== Cer 18:0;O3/20:0;O ==

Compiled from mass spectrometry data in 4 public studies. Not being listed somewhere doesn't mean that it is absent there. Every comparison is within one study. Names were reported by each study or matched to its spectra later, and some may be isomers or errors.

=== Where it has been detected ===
- ear skin (Mus musculus)	2 studies
- bone (Homo sapiens)	1 study
- feces (Mus musculus)	1 study

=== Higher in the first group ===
- pansteatitis vs healthy, in males — adipose tissue of wild-caught male Mozambique tilapia from Loskop Dam — 3.1× (n=9)
- Spade vs wild type at 10 weeks — ear skin of mice at 10 weeks of age — 3.8× (n=3)